# Bacillus subtilis ndoAI Antitoxin EndoAI [P96621]

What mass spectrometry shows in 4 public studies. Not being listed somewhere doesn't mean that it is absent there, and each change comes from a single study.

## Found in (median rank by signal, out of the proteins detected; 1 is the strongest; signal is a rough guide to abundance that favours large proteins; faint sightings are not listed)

• cultured cells | #910 of 1700 (4 studies, 790 to 960)

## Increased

• Bacillus subtilis PY79 cells with clean deletion of rsbRA-rsbS and all other stressosome components | 3% ethanol (60 min) vs untreated, in stressosome deletion strain | 1.8× (n=3)

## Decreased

• Bacillus subtilis cultures grown in LB medium at 37 °C | 30 min at 54 °C vs before heat shock, wild type | 2.4× (n=3)
• Bacillus subtilis cultures grown in LB medium at 37 °C | ymcA deletion vs wild type, before heat shock | 3.9× (n=3)
• Bacillus subtilis 168 cells grown in LB | transition phase vs late exponential phase, wild type | 1.6× (n=4)